**CHLRE_06g262650v5 RAP domain-containing protein, Chlamydomonas reinhardtii**

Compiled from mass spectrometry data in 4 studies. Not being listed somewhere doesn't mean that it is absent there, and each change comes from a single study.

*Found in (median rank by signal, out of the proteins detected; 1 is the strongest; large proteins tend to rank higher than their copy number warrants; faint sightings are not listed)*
• cultured cells [#5900 of 9200 (2 studies, 4400 to 7400)]

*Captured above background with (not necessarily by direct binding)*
• anti-HA pull-downs from Chlamydomonas reinhardtii cells; HA-tagged uL5 pull-down (chloramphenicol) vs untagged control pull-down: quantified only in uL5 chloramphenicol (n=3)
• anti-HA pull-downs from Chlamydomonas reinhardtii cells; HA-tagged uS3 pull-down (chloramphenicol) vs wild-type untagged control pull-down: quantified only in uS3 chloramphenicol (n=3)
• anti-HA pull-downs of plastid ribosomes (uL5c-HA) from Chlamydomonas reinhardtii CC-1690 cells vs anti-HA pull-downs from Chlamydomonas reinhardtii CC-1690 cells without HA-tagged protein; uL5c-HA pull-down vs untagged control, both at 25 °C: quantified only in L5-HA 25C (n=3)
• anti-HA pull-downs of plastid ribosomes (uL5c-HA) from Chlamydomonas reinhardtii CC-1690 cells vs anti-HA pull-downs from Chlamydomonas reinhardtii CC-1690 cells without HA-tagged protein; uL5c-HA pull-down vs untagged control, both after 180 min at 40 °C: quantified only in L5-HA 180 min heat (n=3)